== Mus musculus Huntingtin (Htt) ==

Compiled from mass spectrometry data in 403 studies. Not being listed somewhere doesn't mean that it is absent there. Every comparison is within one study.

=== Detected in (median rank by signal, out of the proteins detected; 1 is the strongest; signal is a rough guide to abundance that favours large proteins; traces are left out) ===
glomeruli | #330 of 9700 (1 study)
thalamus | #370 of 8800 (1 study)
MH22a cells | #340 of 6300 (1 study)
Th17 cells | #460 of 6000 (1 study)
B16-F10 cells | #790 of 7400 (1 study)
prefrontal cortex | #710 of 5600 (4 studies, 200 to 1300)
spermatocytes | #850 of 7000 (1 study)
medial prefrontal cortex | #570 of 2400 (1 study)
Th2 cells | #1000 of 7200 (2 studies, 620 to 1400)
spinal cord | #880 of 5300 (2 studies, 680 to 1100)
NSC-34 cells | #1000 of 6300 (1 study)
corpus callosum | #960 of 5100 (2 studies, 760 to 1200)
liver sinusoidal endothelial cells | #1100 of 6500 (1 study)
dorsal root ganglion | #1200 of 7900 (3 studies, 950 to 1500)
brain | #1100 of 5400 (37 studies, middle half 540 to 1600)
B cells | #1200 of 6800 (2 studies, 270 to 2200)
colon (Mus musculus with Citrobacter rodentium) | #1000 of 4700 (1 study)
midbrain | #1100 of 5100 (1 study)
fetal liver HSPCs | #970 of 3800 (1 study)
lymph node T cells | #1300 of 7000 (1 study)
N9 microglia | #1300 of 6300 (1 study)
testis | #1300 of 6600 (6 studies, 77 to 2700)
distal colon | #1300 of 6000 (1 study)
liver endothelial cells | #1100 of 4100 (1 study)
cerebral cortex | #1400 of 6300 (11 studies, middle half 540 to 1700)
striatum | #1300 of 5700 (7 studies, 310 to 2400)
activated CD4+ T cells | #1200 of 4600 (2 studies, 820 to 1700)
activated B cells | #1600 of 7800 (2 studies, 1500 to 1800)
ileum | #1500 of 6100 (1 study)
kidney glomerulus | #1700 of 8800 (1 study)
cortical astrocytes | #1500 of 6500 (1 study)
alveolar macrophages | #1200 of 4000 (1 study)
cortex | #1400 of 5400 (2 studies, 1300 to 1500)
proximal colon | #1500 of 5900 (1 study)
hippocampus | #1300 of 4300 (40 studies, middle half 810 to 1800)
colon epithelial cells | #1700 of 6800 (3 studies, 970 to 2600)
spermatogonia | #1600 of 5900 (2 studies, 1400 to 1700)
B16 cells | #1500 of 5600 (1 study)
lung fibroblasts | #1700 of 7100 (1 study)
preosteoclasts | #1500 of 5600 (1 study)
reticulocytes | #980 of 2000 (1 study)
forebrain | #1600 of 4700 (2 studies, 1200 to 1900)
cultured hippocampal neurons | #1500 of 4400 (1 study)
cortical neurons (Mus musculus with West Nile virus) | #1600 of 4800 (1 study)
embryo head | #2000 of 7400 (1 study)
large intestine | #2000 of 7300 (1 study)
subcutaneous white adipose tissue | #1900 of 6100 (3 studies, 300 to 4000)
bEnd.3 cells | #1800 of 5300 (2 studies, 1400 to 2100)
ML-1 cells | #2000 of 7000 (1 study)
hypothalamus | #1900 of 6000 (7 studies, 1300 to 2700)
spleen | #2100 of 7000 (10 studies, middle half 1500 to 3000)
type II pneumocytes | #1000 of 1600 (1 study)
MutuDC cells | #2000 of 6400 (1 study)
gonadal adipose tissue | #2000 of 6400 (1 study)
small intestine | #2000 of 6000 (2 studies, 1600 to 2400)
retina | #1800 of 4800 (7 studies, 680 to 3900)
hippocampal CA pyramidal cell layer | #1600 of 3800 (1 study)
bone marrow | #2300 of 7600 (2 studies, 1500 to 3100)
nucleus accumbens | #1900 of 5400 (1 study)
mixed forebrain culture | #1500 of 3300 (1 study)
AML cells | #2000 of 5600 (1 study)
cortical neurons | #2100 of 6000 (5 studies, 950 to 3700)
nucleus pulposus | #1800 of 4300 (1 study)
sperm | #1800 of 4600 (2 studies, 1800 to 1900)
cerebellum | #2100 of 6000 (7 studies, 880 to 2600)
hippocampal slice culture | #1200 of 1800 (1 study)
heart | #2100 of 5900 (5 studies, 650 to 2900)
late 1-cell embryo | #2000 of 5200 (2 studies, 1800 to 2200)
pancreatic islets | #2400 of 7200 (4 studies, 1500 to 3900)
neocortex | #2000 of 5100 (1 study)
MII oocytes | #2000 of 5200 (2 studies, 1900 to 2200)
hippocampal neurons | #2500 of 8000 (1 study)
late 2-cell embryo | #2000 of 5200 (2 studies, 1800 to 2300)
naive CD4+ T cells | #1800 of 3800 (3 studies, 1600 to 2000)
blood progenitor cells | #2600 of 8300 (1 study)
neural retina | #2300 of 6200 (2 studies, 1700 to 2900)
frontal cortex | #2100 of 5400 (2 studies, 2100 to 2200)
kidney | #2200 of 5700 (19 studies, middle half 1600 to 2500)
spinal cord macrophages | #2700 of 8400 (1 study)
spleen B cells | #2300 of 5900 (2 studies, 2000 to 2600)
bone marrow neutrophils | #2000 of 4200 (1 study)
round spermatids | #2400 of 6100 (2 studies, 1400 to 3300)
dentate gyrus | #1900 of 3800 (2 studies, 1800 to 1900)
induced regulatory T cells | #1900 of 3800 (1 study)
GT1-7 cells | #1900 of 3700 (1 study)
podocytes | #2300 of 5500 (2 studies, 2100 to 2400)
cytotoxic T cells | #2500 of 6600 (5 studies, 1800 to 3100)
lung neutrophils | #2000 of 4200 (1 study)
epididymal white adipose tissue | #2400 of 6200 (3 studies, 1100 to 3400)
bone marrow inflammatory monocytes | #2500 of 6700 (1 study)
full-grown oocytes | #1900 of 3800 (2 studies, 1800 to 2000)
mini-oocytes | #2400 of 6000 (1 study)
cortical GFP-negative cells | #2000 of 3900 (2 studies, 1800 to 2100)
olfactory bulb | #1900 of 3600 (3 studies, 1800 to 2400)
primary neurons | #3000 of 9200 (1 study)
embryo | #2300 of 5400 (2 studies, 1600 to 3100)
activated splenocytes | #2300 of 5000 (1 study)
Ba/F3 cells | #2400 of 5300 (2 studies, 1800 to 3000)
heart left ventricle | #2300 of 4700 (2 studies, 1900 to 2700)
γδT17 cells | #2600 of 6100 (1 study)
liver | #2600 of 5900 (36 studies, middle half 2000 to 3500)
subcutaneous adipose tissue | #3200 of 8700 (1 study)
lung | #2700 of 6300 (13 studies, middle half 2000 to 3400)
blood myeloid cells | #2600 of 6000 (1 study)
stomach | #3000 of 7700 (3 studies, 1700 to 3100)
dentate gyrus granule cell layer | #2100 of 3700 (1 study)
peritoneal mast cells | #2400 of 4700 (1 study)
colon epithelium (Mus musculus with Citrobacter rodentium) | #2800 of 6300 (1 study)
somites | #3000 of 7500 (1 study)
LM3 cells | #2700 of 5800 (1 study)
CD4+ T cells | #3000 of 7100 (7 studies, 1500 to 4600)
visceral adipose tissue | #3300 of 8700 (1 study)
naive CD8+ T cells | #2500 of 4700 (2 studies, 2000 to 3000)
muscle | #2100 of 3500 (1 study)
fibroblasts | #3200 of 7900 (1 study)
glomerular endothelial cells | #2300 of 4000 (1 study)
hepatocytes | #3100 of 7100 (2 studies, 3000 to 3200)
lung adenocarcinoma cells | #2700 of 5500 (1 study)
anterior presomitic mesoderm | #3200 of 7500 (1 study)
brain endothelial cells | #2800 of 5500 (3 studies, 1900 to 3600)
cortico-hippocampal neurons | #2300 of 4000 (1 study)
cancer-associated fibroblasts | #2800 of 5500 (1 study)
gonadal white adipocytes | #3300 of 7600 (1 study)
marginal zone B cells | #2600 of 4900 (1 study)
bone marrow-derived macrophages | #3000 of 6200 (5 studies, 790 to 3500)
splenic marginal zone B cells | #2600 of 4900 (1 study)
ventral tegmental area | #2200 of 3200 (1 study)
pancreas | #3200 of 7000 (3 studies, 280 to 4800)
ovary | #3200 of 6900 (2 studies, 1600 to 4700)
posterior presomitic mesoderm | #3300 of 7400 (1 study)
lineage-negative bone marrow cells | #2500 of 4000 (1 study)
lung tumor | #2800 of 5000 (2 studies, 2700 to 2900)
CD8+ T cells | #3300 of 6800 (10 studies, middle half 2500 to 3800)
oocytes | #2400 of 3700 (3 studies, 2400 to 3000)
spinal cord stem cell cultures | #2800 of 4900 (1 study)
spinal cord neural stem cells | #3000 of 5400 (1 study)
microglia | #3100 of 6000 (5 studies, 1200 to 3300)
gastric epithelial cells | #2700 of 4400 (1 study)
embryonic fibroblasts | #3400 of 6800 (13 studies, middle half 2500 to 4000)
RAW264.7 cells | #3000 of 5300 (3 studies, 2400 to 3500)
retinal progenitor cells | #2800 of 4700 (1 study)
IMG microglial cells | #3700 of 7700 (2 studies, 3100 to 4200)
intestine | #3700 of 7800 (2 studies, 2600 to 4800)
T cells | #3500 of 6800 (2 studies, 3300 to 3600)
immortalized bone marrow-derived macrophages | #3000 of 5100 (3 studies, 2100 to 3900)
peritoneal exudate cells | #2900 of 4700 (1 study)
paw skin | #3500 of 6900 (2 studies, 3300 to 3700)
embryonic stem cells | #3400 of 6600 (10 studies, middle half 3100 to 3800)
colon | #4000 of 8800 (3 studies, 1500 to 4400)
head | #3200 of 5800 (1 study)
NIH-3T3 cells | #3400 of 6200 (2 studies, 3100 to 3600)
cultured microglia | #3600 of 7000 (1 study)
iKras PDAC cells | #3100 of 5100 (1 study)
BV-2 cells | #3600 of 7100 (2 studies, 3000 to 4300)
jejunum | #3800 of 7600 (2 studies, 3600 to 4000)
kidney medullary cells | #2800 of 4200 (1 study)
kidney tubules | #3500 of 6100 (2 studies, 2800 to 4100)
brown adipose tissue | #3400 of 6000 (5 studies, 210 to 4100)
blastocyst | #3200 of 5100 (2 studies, 2800 to 3600)
immortalized macrophages | #3200 of 4900 (1 study)
Paneth cells (Mus musculus with Salmonella enterica) | #3100 of 4600 (1 study)
glomerulus | #3300 of 5100 (2 studies, 2500 to 4000)
adipose tissue | #3700 of 6500 (1 study)
forebrain excitatory neurons | #3200 of 4700 (1 study)
MIN6 cells | #4300 of 8300 (1 study)
Hoxb8 progenitor cells | #3200 of 4800 (1 study)
cardiomyocytes | #3600 of 5800 (2 studies, 3400 to 3800)
Hepa 1-6 cells | #4200 of 7800 (1 study)
thymus | #4200 of 7900 (2 studies, 4000 to 4400)
sciatic nerve | #4000 of 7000 (3 studies, 2600 to 4000)
skeletal muscle | #4300 of 7500 (2 studies, 3200 to 5300)
primary myoblasts | #3800 of 6000 (1 study)
pericytes | #3500 of 5000 (1 study)
tenocytes | #3900 of 6200 (1 study)
right atrium | #3700 of 5500 (1 study)
left atrium | #3700 of 5500 (1 study)
E0771 cells | #4000 of 6000 (1 study)
peritoneal macrophages | #4200 of 6800 (1 study)
mast cells | #4200 of 6600 (1 study)
gastruloids | #3800 of 5500 (1 study)
J774A.1 cells | #4100 of 5900 (1 study)
pelvis | #4200 of 6100 (1 study)
thoracic aorta | #4800 of 7900 (1 study)
intestinal epithelial cells | #4800 of 7300 (1 study)
hepatoma cells | #6000 of 8600 (1 study)

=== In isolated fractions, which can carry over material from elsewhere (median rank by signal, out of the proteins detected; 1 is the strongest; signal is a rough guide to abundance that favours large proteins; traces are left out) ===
cerebral cortex, synaptoneurosomes | #430 of 8600 (1 study)
hippocampus, FACS-sorted mossy fiber synaptosomes | #430 of 2400 (1 study)
brain, membranes | #760 of 4300 (2 studies, 640 to 880)
hippocampus, cytosol | #1200 of 7800 (1 study)
striatum synaptosomes, synaptosomes | #670 of 2500 (1 study)
cerebral cortex, cytosol | #1300 of 8200 (1 study)
inferior colliculus, synaptosome-enriched P2 fraction | #1000 of 4700 (1 study)
cerebral cortex, synaptosomes | #1300 of 6400 (2 studies, 990 to 1600)
brain and spinal cord, myelin | #1200 of 4400 (1 study)
brain endothelial cells, extracellular vesicles | #1200 of 4900 (1 study)
brain, extracellular vesicles | #1100 of 3700 (1 study)
hippocampus, synaptosomes | #1400 of 6400 (2 studies, 990 to 1900)
striatum, synaptosomes | #2200 of 7800 (1 study)

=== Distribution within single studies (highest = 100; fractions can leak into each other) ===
brain 100, kidney 61, liver 40
kidney 100, spleen 55
cultured microglia 100, BV-2 cells 62, microglia 19
brain 100, kidney 69, liver 41
brain 100, lung 46, kidney 42, spleen 42, down to liver 20
dorsal spinal cord 100, dorsal root ganglion 59, sciatic nerve 22, paw skin 14

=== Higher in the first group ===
activated vs naive, in primary B cells from mouse lymph nodes: 2.3× (n=3)
4 weeks vs 1 week of age, in brain of C57BL/6J mice: 2.1× (n=9)
CD3/CD28 stimulation for 48 h vs not stimulated, Foxk1 knockout, in CD8+ T cells from wild-type mice: 1.5× (n=4)
120 h vs 0 h, in mouse embryonic stem cell-derived gastruloids: 1.8× (n=3)
advanced NASH (fibrotic) vs normal, in liver of mice: 1.6× (n=8)
10% vs 1% fetal calf serum (48 h), in mouse NIH 3T3 fibroblasts: 3.5× (n=3)

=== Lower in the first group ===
blastocyst vs full-grown oocyte, in blastocysts from C57BL/6J female x PWK/PhJ male mice, cultured in vitro from 8-cell embryos vs full-grown oocytes of C57BL/6J female mice: 2.1× (n=2)
sorafenib vs DMSO, in C2C12 mouse myotubes: 2.2× (n=3)
CYLD-deficient vs wild-type, day 4 of reprogramming, in mouse embryonic fibroblasts and early iPSC colonies during reprogramming with Yamanaka factors: 1.5× (n=3)
serum/LIF steady state vs 2iL ground state, in mouse E14Tg2a embryonic stem cells: 1.6× (n=3)
LPS (6 h) vs untreated, in MARCKS knockout cells, in immortalized mouse macrophages with CRISPR MARCKS knockout: 1.7× (n=3)
osmotic stress (sucrose 450 mosm/L, 24 h) vs control medium, both mock transfected, in mouse embryonic fibroblast (MEF) cells: 1.6× (n=5)
osmotic stress (sucrose 450 mosm/L, 24 h) vs control medium, both Bpgm knockdown, in mouse embryonic fibroblast (MEF) cells: 1.9× (n=5)
Ndufs4 knockout vs non-targeting control, in allograft tumors of mouse melanoma cells grown in C57BL/6 mice: 1.6× (n=4)
high-fat diet vs control diet, in visceral white adipose tissue of adult male C57BL/6 mice: 1.6× (n=6)

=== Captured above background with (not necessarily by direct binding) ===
Aldh1l1-TurboID astrocyte pull-down vs no-TurboID control pull-down, in streptavidin pull-downs from cortex of adult mice: 2.6× (n=5)
R3 peptide pull-down vs A3 control peptide pull-down, in pull-downs with biotinylated peptides from sciatic nerve axoplasm of mice: quantified only in R3 peptide (n=3)
R4 peptide pull-down vs N4 control peptide pull-down, in pull-downs with biotinylated peptides from sciatic nerve axoplasm of mice: quantified only in R4 peptide (n=3)

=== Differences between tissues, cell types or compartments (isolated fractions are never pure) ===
isolated brain endothelial cells vs full brain tissue, in Mus musculus: 3.1× lower (n=4)
dentate gyrus granule cells vs CA pyramidal cells, in Mus musculus: 1.6× lower (n=2)
dorsal spinal cord vs dorsal root ganglia, in Mus musculus: 1.7× higher (n=6)
kidney vs brain, in Mus musculus: 1.7× lower (n=2)
kidney vs brain, in Mus musculus: 1.5× lower (n=2)
kidney vs liver, ZT4, in Mus musculus nuclear extract: 2× higher (n=3)
kidney vs liver, ZT7, in Mus musculus nuclear extract: 2× higher (n=3)
kidney vs liver, ZT10, in Mus musculus nuclear extract: 2× higher (n=3)
liver vs brain, in Mus musculus: 2.5× lower (n=2)
lung vs kidney, in Mus musculus: quantified only in kidney (n=3)
mesangial cells vs endothelial cells, in Mus musculus: 3.5× lower (n=5)

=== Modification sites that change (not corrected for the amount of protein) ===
S1159 phosphorylation (P42859): high KCl (56 mM, 5 min) vs low KCl (5.6 mM, 5 min), in cultured hippocampal neurons from mouse embryos (DIV21): 2.3× lower (n=4)
S1841 phosphorylation (P42859): JAK2 V617F vs wild-type JAK2, both untreated, in mouse Ba/F3 pro-B cells expressing JAK2: quantified only in V617F untreated (n=4)
S1841 phosphorylation (P42859): EPO vs untreated, wild-type JAK2, in mouse Ba/F3 pro-B cells expressing JAK2: quantified only in WT EPO (n=4)
S1841 phosphorylation (P42859): Dp1Tyb (three Dyrk1a copies) vs Dp1Tyb with Dyrk1a reduced to two copies, in embryonic hearts of E13.5 mice: 1.4× higher (n=5)
S1853 phosphorylation (P42859): AgRP neuron-activating transgene vs control genotype, both with intact Npy, 4 h stimulation, in liver of mice: 2× higher (n=6)
S398 phosphorylation (P42859): etoposide (0.5 µM, 4 h) vs untreated, in mouse embryonic stem cells grown in SILAC medium: 1.7× higher (n=2)
S398 and/or S411 phosphorylation (P42859): chronic insulin vs untreated, both insulin-stimulated, in mouse 3T3-L1 adipocytes differentiated in culture: 1.8× lower (n=4)
S398 and/or S411 phosphorylation (P42859): dexamethasone vs untreated, both insulin-stimulated, in mouse 3T3-L1 adipocytes differentiated in culture: 1.9× lower (n=4)
S398 and/or S411 phosphorylation (P42859): dexamethasone vs untreated, both unstimulated, in mouse 3T3-L1 adipocytes differentiated in culture: 1.7× lower (n=4)
S409 phosphorylation (P42859): 32 °C vs 37 °C, both in 350 mOsm/l medium, in quiescent primary lung fibroblasts from mice, grown to confluence in culture: 1.7× higher (n=2)
S411 phosphorylation (P42859): ruxolitinib and EPO vs EPO alone, wild-type JAK2, in mouse Ba/F3 pro-B cells expressing JAK2: 1.7× higher (n=4)
S620 phosphorylation (P42859): insulin (100 nM, 10 min) vs no insulin, in control cells, in mouse 3T3-L1 adipocytes differentiated in culture: 7.9× higher (n=6)
S620 phosphorylation (P42859): quizartinib (24 h) vs untreated, in mouse Ba/F3 cells expressing FLT3-ITD with the insertion in the juxtamembrane domain: 2.6× lower (n=4)
S620 phosphorylation (P42859): TrkC D240A;D242A knock-in vs wild type, in cortex of 4-6 week-old mice: 1.4× higher (n=4)
S623 phosphorylation (P42859): insulin (100 nM, 10 min) vs no insulin, in control cells, in mouse 3T3-L1 adipocytes differentiated in culture: 18× higher (n=6)
S623 phosphorylation (P42859): chronic insulin vs untreated, both insulin-stimulated, in mouse 3T3-L1 adipocytes differentiated in culture: 29× lower (n=4)
S623 phosphorylation (P42859): dexamethasone vs untreated, both insulin-stimulated, in mouse 3T3-L1 adipocytes differentiated in culture: 4.8× lower (n=4)
S623 phosphorylation (P42859): TrkC D240A;D242A knock-in vs wild type, in cortex of 4-6 week-old mice: 1.3× lower (n=4)
S637 phosphorylation (P42859): dexamethasone vs untreated, both insulin-stimulated, in mouse 3T3-L1 adipocytes differentiated in culture: 1.7× lower (n=4)
S637 phosphorylation (P42859): dexamethasone vs untreated, both unstimulated, in mouse 3T3-L1 adipocytes differentiated in culture: 2× lower (n=4)
T1176 phosphorylation (P42859): pilocarpine-induced status epilepticus vs mock treatment, both 4 h after, diazepam given to both, in hippocampus of adult male C57BL/6N mice: 1.4× lower (n=4)